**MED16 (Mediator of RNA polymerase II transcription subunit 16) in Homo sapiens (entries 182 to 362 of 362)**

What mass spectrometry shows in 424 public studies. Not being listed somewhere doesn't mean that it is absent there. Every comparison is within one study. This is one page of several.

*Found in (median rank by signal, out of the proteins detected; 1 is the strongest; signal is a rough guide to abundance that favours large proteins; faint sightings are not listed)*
* EGI-1 cells; rank 3500 of 5800 (1 study)
* OCI-AML2 cells; rank 3600 of 6100 (1 study)
* T2 cells; rank 3200 of 4700 (1 study)
* patient-derived tumoroids; rank 3800 of 6600 (1 study)
* cardiac organoids; rank 3800 of 6600 (1 study)
* Kasumi-1 cells; rank 3300 of 5000 (2 studies, 2900 to 3700)
* SK-N-BE(2) cells; rank 3800 of 6600 (2 studies, 3000 to 4500)
* HFF-1 cells; rank 3400 of 5400 (1 study)
* Ewing sarcoma cells; rank 4000 of 7300 (1 study)
* LX-2 cells; rank 4000 of 7300 (2 studies)
* HEL92.1.7 cells; rank 3600 of 5800 (1 study)
* peripheral blood leukemia cells; rank 3600 of 5800 (1 study)
* SK-MEL-28 cells; rank 4900 of 11000 (1 study)
* BT-549 cells; rank 4000 of 7200 (2 studies, 3700 to 4300)
* SD-1 cells; rank 3600 of 5700 (1 study)
* H1299 cells; rank 4100 of 7500 (2 studies, 3600 to 4600)
* H460 cells; rank 3800 of 6500 (1 study)
* RC-K8 cells; rank 4200 of 7800 (1 study)
* ML-2 cells; rank 3600 of 5800 (1 study)
* A-498 cells; rank 4100 of 7400 (1 study)
* THP-1 cells; rank 3700 of 6100 (10 studies, middle half 3400 to 4000)
* KG-1 cells; rank 3700 of 6000 (1 study)
* telencephalic organoids; rank 3700 of 5900 (1 study)
* PL-21 cells; rank 3600 of 5700 (1 study)
* A375R cells; rank 3600 of 5600 (1 study)
* Panc 10.05 cells; rank 3500 of 5500 (1 study)
* LM2 cells; rank 4100 of 7400 (1 study)
* OCI-AML5 cells; rank 3700 of 5900 (1 study)
* HUVEC-CS cells; rank 3700 of 5900 (1 study)
* AMO-1 cells; rank 3500 of 5300 (1 study)
* A549 cells; rank 4100 of 7400 (14 studies, middle half 3000 to 4300)
* SIG-M5 cells; rank 3700 of 5800 (1 study)
* LPS141 cells; rank 4400 of 8200 (1 study)
* TT cells; rank 4300 of 8100 (1 study)
* MM6 cells; rank 3700 of 5900 (1 study)
* T24 cells; rank 4300 of 7700 (2 studies, 3100 to 5400)
* WM239A cells; rank 4100 of 7200 (1 study)
* GSC456 glioblastoma stem cells; rank 4100 of 7000 (1 study)
* EOL-1 cells; rank 3700 of 5900 (1 study)
* DU145 cells; rank 3800 of 6000 (1 study)
* A549-ACE2 cells; rank 3800 of 6000 (2 studies, 3500 to 4100)
* NB1 cells; rank 4400 of 8300 (2 studies, 4100 to 4800)
* OCI-AML3 cells; rank 3800 of 6000 (1 study)
* OVCAR-3 cells; rank 4500 of 8700 (2 studies, 4400 to 4700)
* osteoblasts; rank 4100 of 7100 (1 study)
* colon cancer cells; rank 3800 of 6100 (1 study)
* Hs 578T cells; rank 3800 of 5800 (1 study)
* SKM-1 cells; rank 3800 of 6000 (1 study)
* A549-ACE2 cells (Homo sapiens with Severe acute respiratory syndrome-related coronavirus); rank 3700 of 5700 (1 study)
* HaCaT cells; rank 4500 of 8400 (3 studies, 2200 to 4600)
* midbrain organoids; rank 3900 of 6300 (1 study)
* iPSC-derived astrocytes (Homo sapiens with JC polyomavirus); rank 4300 of 7600 (1 study)
* induced neurons; rank 4300 of 7600 (3 studies, 4200 to 4600)
* iPSC-derived microglia; rank 4000 of 6500 (1 study)
* SK-MEL-147 cells; rank 4400 of 8000 (1 study)
* Calu-3 cells (Homo sapiens with Severe acute respiratory syndrome coronavirus 2); rank 4300 of 7400 (2 studies, 3800 to 4700)
* testis; rank 3800 of 5700 (1 study)
* kidney; rank 4000 of 6400 (1 study)
* breast tumor; rank 4100 of 6700 (1 study)
* A549-ACE2 cells (Homo sapiens with Severe acute respiratory syndrome coronavirus 2); rank 4000 of 6300 (1 study)
* medulloblastoma tumor; rank 4600 of 8300 (1 study)
* NCI-H1975 cells; rank 4500 of 7900 (1 study)
* PLB-985 cells; rank 3900 of 5900 (1 study)
* NCI-H292 cells; rank 3900 of 6000 (1 study)
* Ramos cells; rank 4100 of 6600 (1 study)
* T47D cells; rank 3900 of 5900 (3 studies, 2800 to 4200)
* trophectoderm-like cells; rank 4700 of 8600 (1 study)
* melanoma; rank 4400 of 7400 (2 studies, 4200 to 4600)
* lentoid bodies; rank 4800 of 8700 (1 study)
* KM12SM cells; rank 4200 of 6700 (1 study)
* BLM cells; rank 4500 of 7700 (1 study)
* MOLT-4 cells; rank 3800 of 5600 (2 studies, 3500 to 4100)
* HCCLM3 cells; rank 3900 of 5800 (1 study)
* Caco-2 cells; rank 4400 of 7100 (2 studies, 4200 to 4500)
* Huh7 cells (Homo sapiens with SARS coronavirus); rank 4200 of 6500 (1 study)
* HPAC cells; rank 4100 of 6100 (1 study)
* Caco-2 cells (Homo sapiens with Severe acute respiratory syndrome coronavirus 2); rank 4500 of 7400 (1 study)
* CD34+ hematopoietic stem/progenitor cells; rank 4400 of 7000 (1 study)
* Mono-Mac-6 cells; rank 4100 of 6000 (1 study)
* Calu-3 cells; rank 4500 of 7400 (1 study)
* liver sinusoidal endothelial cells; rank 4300 of 6800 (1 study)
* DAOY cells; rank 4400 of 7000 (1 study)
* lung; rank 5200 of 9800 (2 studies, 4700 to 5700)
* pancreatic neuroendocrine neoplasm; rank 4400 of 7000 (1 study)
* SK-MEL-2 cells; rank 4300 of 6600 (1 study)
* MD55A3 cells; rank 4700 of 7700 (1 study)
* H441 cells; rank 4700 of 7700 (2 studies, 4700 to 4800)
* SW1990 cells; rank 4500 of 7000 (1 study)
* pericytes; rank 4400 of 6500 (1 study)
* endothelial colony forming cells; rank 4900 of 8300 (1 study)
* medulloblastoma; rank 4800 of 7700 (2 studies, 4500 to 5000)
* mesenchymal stem cells; rank 4600 of 7200 (2 studies, 4500 to 4700)
* retinal pigment epithelium; rank 4600 of 7100 (1 study)
* prostate cancer organoids; rank 4600 of 7100 (1 study)
* OECM-1 cells; rank 4500 of 6700 (1 study)
* colon organoids; rank 4700 of 7500 (1 study)
* SaOS-2 cells; rank 4600 of 7000 (1 study)
* HepG2 cells; rank 4900 of 8000 (10 studies, middle half 4300 to 5200)
* head and neck squamous cell carcinoma tumor; rank 5300 of 9200 (1 study)
* NCI-H2030 cells; rank 4900 of 7900 (1 study)
* ovarian tumor; rank 5000 of 8100 (2 studies, 4800 to 5200)
* jejunal enteroids; rank 4600 of 6700 (1 study)
* 1BR3-hTERT cells; rank 4900 of 7400 (1 study)
* LNCaP cells; rank 4600 of 6600 (3 studies, 3700 to 4600)
* BE(2)-C cells; rank 4900 of 7400 (1 study)
* HUVEC; rank 5000 of 7500 (4 studies, 3600 to 5500)
* placenta barrier model; rank 4900 of 7200 (1 study)
* OV81.2 cells; rank 4900 of 7200 (1 study)
* dermal fibroblasts; rank 5000 of 7100 (2 studies, 4000 to 5900)
* iPSC-derived retinal pigment epithelium; rank 5100 of 7600 (1 study)
* iPSC-derived macrophages; rank 5600 of 9100 (1 study)
* KBM-7 cells; rank 5100 of 7500 (1 study)
* GAMG cells; rank 5100 of 7400 (1 study)
* valve interstitial cells; rank 5200 of 7600 (1 study)
* brain endothelial cells; rank 5600 of 8500 (1 study)
* kidney endothelial cells; rank 5700 of 8500 (1 study)
* lung endothelial cells; rank 5700 of 8500 (1 study)
* cardiac endothelial cells; rank 5700 of 8400 (1 study)
* aortic endothelial cells; rank 5900 of 8600 (1 study)
* liver endothelial cells; rank 5800 of 8400 (1 study)

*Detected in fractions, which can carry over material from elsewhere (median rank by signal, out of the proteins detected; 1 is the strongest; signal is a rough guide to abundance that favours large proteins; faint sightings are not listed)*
* HEK293F cells, nucleus; rank 830 of 5100 (1 study)
* foreskin fibroblasts, nucleus; rank 1200 of 4500 (1 study)
* RPE1 cells, chromatin; rank 1300 of 4600 (1 study)
* IMR-90 cells, insoluble fraction; rank 2000 of 7300 (1 study)

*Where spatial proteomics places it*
* nucleus; U2OS cells, NCI-H1568 cells, NCI-H1975 cells, NCI-H2009 cells, NCI-H727 cells, Flp-In 293 cells, SGBS preadipocytes, iNeurons

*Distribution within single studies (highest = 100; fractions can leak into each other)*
* embryonic stem cells 100, embryoid bodies 88, foreskin fibroblasts 55
* A375 cells 100, G-361 cells 75, RPMI-7951 cells 72, SK-MEL-1 cells 64, down to SK-MEL-3 cells 46
* KYSE-270 cells 100, COR-L24 cells 64, SU.86.86 cells 44, TT cells 31
* MIA PaCa-2 cells 100, AsPC-1 cells 89, PANC-1 cells 62, Panc 10.05 cells 58, down to SW1990 cells 34

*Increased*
* HCMV infection (72 h) vs mock, in ZAP knockout cells [human HFF-1 foreskin fibroblasts]: 1.7× (n=4)
* MG132 (from 2 h after infection) vs no MG132, in vaccinia virus infection at 12 h [human HFFF-TERT fibroblasts]: 1.3× (n=3)
* iPSC 201B7 vs parental dermal fibroblasts [human induced pluripotent stem cells 201B7 vs human dermal fibroblasts HDF1388 in culture]: 2.5× (n=3)
* chronic BRAF-inhibitor resistant vs parental, both DMSO-treated [human K029A melanoma cells]: 1.4× (n=3)
* retinoic acid then retinoic acid plus TPA in 10% FBS for 6 days vs undifferentiated [human SH-SY5Y neuroblastoma cells]: 1.6× (n=3)
* SW620 vs SW480 cells [human SW620 colorectal adenocarcinoma cells vs human SW480 colorectal adenocarcinoma cells]: 1.4× (n=3)

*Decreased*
* cortical organoids (IDMA medium) vs undifferentiated iPSCs [10-week cortical organoids differentiated from human induced pluripotent stem cells vs human induced pluripotent stem cells (UCLiOO017-A-1 line)]: 1.6× (n=3)
* cortical organoids (BrainPhys medium) vs undifferentiated iPSCs [10-week cortical organoids differentiated from human induced pluripotent stem cells vs human induced pluripotent stem cells (UCLiOO017-A-1 line)]: 2.2× (n=3)
* menadione vs untreated [human DU145 prostate cancer cells]: 1.8× (n=4)
* 5 µM FRB44 vs untreated [patient-derived GNS166 glioma stem cells cultured as adherent neural stem cell cultures]: 1.5× (n=4)
* narciclasine (24 h) vs DMSO [human HMC3 microglial cells]: 2× (n=3)
* Torin2 (24 h) vs DMSO [human HMC3 microglial cells]: 1.7× (n=3)
* 50 µM mitragynine (24 h) vs DMSO vehicle [human HT-29 colorectal adenocarcinoma cells]: 1.8× (n=5)
* DMAG-17 (3 days) vs untreated [proliferative early-passage human IMR90 lung fibroblasts]: 1.5× (n=3)
* induced hepatocytes vs iPSCs, both control [induced hepatocytes differentiated from human iPSCs in culture vs human induced pluripotent stem cells]: 2× (n=5)
* day 60 vs day 5 of maturation, cTnC D65A mutant [human iPSC-derived cardiomyocytes]: 2.8× (n=3)
* day 10 of neuronal differentiation vs undifferentiated iPSCs [human KOLF2.1J iPSCs differentiated into neurons in culture]: 1.5× (n=5)
* day 14 of neuronal differentiation vs undifferentiated iPSCs [human KOLF2.1J iPSCs differentiated into neurons in culture]: 1.8× (n=5)
* day 21 of neuronal differentiation vs undifferentiated iPSCs [human KOLF2.1J iPSCs differentiated into neurons in culture]: 2× (n=5)
* day 28 of neuronal differentiation vs undifferentiated iPSCs [human KOLF2.1J iPSCs differentiated into neurons in culture]: 2.3× (n=5)
* day 17 of differentiation vs day 0 iPSCs [human Ff-I01 iPSCs differentiated into hepatocyte-like cells in 2D culture]: 1.7× (n=2)
* day 21 of differentiation vs day 0 iPSCs [human Ff-I01 iPSCs differentiated into hepatocyte-like cells in 2D culture]: 1.6× (n=3)
* apical-out suspension culture vs Matrigel culture, both in differentiation medium for 6 days [human jejunal enteroids derived from adult stem cells]: 5× (n=4)
* dTAG treatment (MED14 degradation) vs untreated [chromatin fraction of human MED14-dTAG KBM7 cells]: 3.6× (n=3)
* palbociclib (7 days) vs DMSO, serum-free medium for the last 24 h [human MDA-MB-231 breast cancer cells]: 1.4× (n=3)
* day 8 vs day 0 of neuronal induction, 2D culture [human ReNcell neural stem cells differentiated into neurons]: 1.3× (n=2)
* day 18 vs day 0 of neuronal induction, 2D culture [human ReNcell neural stem cells differentiated into neurons]: 1.4× (n=2)
* differentiation for 10 days vs undifferentiated, wild type [human SH-SY5Y neuroblastoma cells]: 1.5× (n=3)
* reconditioning with whole blood vs decellularized [tissue-engineered human veins]: 1.7× (n=15)

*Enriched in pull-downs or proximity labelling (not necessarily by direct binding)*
* FLAG-SPSB1 pull-down vs empty vector pull-down [anti-FLAG pull-downs from human 293FT cells]: 5.5× (n=4)
* GFP-RPB1 pull-down vs blocked beads, UV-irradiated wild-type cells [GFP-Trap pull-downs from human cells expressing GFP-RPB1]: 15× (n=4)
* PLK1-3HA pull-down vs control pull-down [anti-HA pull-downs from human cultured cells arrested in mitosis with nocodazole and treated with BI-2536]: 4.9× (n=6)
* GlcNAz labeling vs no GlcNAz [GlcNAz click-chemistry pull-downs from human HEK293T cells]: 19× (n=3)
* NRF2 E79Q miniTurbo pull-down vs NLS-miniTurbo control [streptavidin pull-downs of biotinylated proteins from human HEK293T cells expressing miniTurbo fusions]: 3.1× (n=3)
* TurboID-TRIM52 pull-down vs TurboID-EGFP pull-down, both untreated [streptavidin pull-downs of biotinylated proteins from human RKO cells expressing TurboID-TRIM52 vs streptavidin pull-downs of biotinylated proteins from human RKO cells expressing TurboID-EGFP]: 3.4× (n=3)
* TurboID-TRIM52 pull-down vs TurboID-EGFP pull-down, both with epoxomicin [streptavidin pull-downs of biotinylated proteins from human RKO cells expressing TurboID-TRIM52 vs streptavidin pull-downs of biotinylated proteins from human RKO cells expressing TurboID-EGFP]: 2.7× (n=3)
* anti-CDK8 pull-down vs control IgG [immunoprecipitates from human TEX cells]: quantified only in CDK8 DMSO (n=3)
* HA-RPB3 pull-down vs untagged control pull-down [anti-HA pull-downs of the chromatin fraction from human U2OS SPT6-AID cells]: quantified only in HA-RPB3 control (n=3)
* YFP-PML pull-down vs wild-type control pull-down, both untreated [anti-GFP nanobody pull-downs from nuclear extracts of human U2OS cells]: 3× (n=4)
* YFP-PML pull-down vs wild-type control pull-down, both treated with 1 uM arsenic for 2 h [anti-GFP nanobody pull-downs from nuclear extracts of human U2OS cells]: 4.8× (n=4)
* AR pull-down vs normal rabbit serum control pull-down, both with DHT for 2 h [RIME chromatin pull-downs from human VCaP cells]: quantified only in AR DMSO DHT (n=3)

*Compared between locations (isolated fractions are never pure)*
* nucleus vs cytosol, resting cells [Homo sapiens CD4+ T cells]: 4.2× higher (n=3)
* fibroblasts vs iPSCs [Homo sapiens]: 1.4× lower (n=3)
* foreskin fibroblasts vs H9 embryonic stem cells [Homo sapiens]: 1.6× lower (n=3)
* foreskin fibroblasts vs HS980 embryonic stem cells [Homo sapiens]: 1.8× lower (n=3)
* nuclear vs cytoplasmic fraction, mock-infected [Homo sapiens foreskin fibroblasts]: 22× higher (n=3)
* nuclear fraction vs cytoplasmic fraction [Homo sapiens HEK293F cells]: 10× higher (n=4)
* HepG2 cells vs PH5CH hepatocytes [Homo sapiens]: 1.6× lower (n=3)
* HUVECs vs iPSCs [Homo sapiens]: 2× lower (n=3)

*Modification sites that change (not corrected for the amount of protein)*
* K420 acetylation (Q9Y2X0): MS-275 (3 µM, 24 h) vs untreated [human HAP1 cells]: 1.3× higher (n=3)
* S326 phosphorylation (Q9Y2X0): Salmonella infection (30 min) vs uninfected [human HCT116 cells]: 1.9× higher (n=3)
* S326 phosphorylation (Q9Y2X0): Salmonella infection (2 h) vs uninfected [human HCT116 cells]: 1.5× higher (n=3)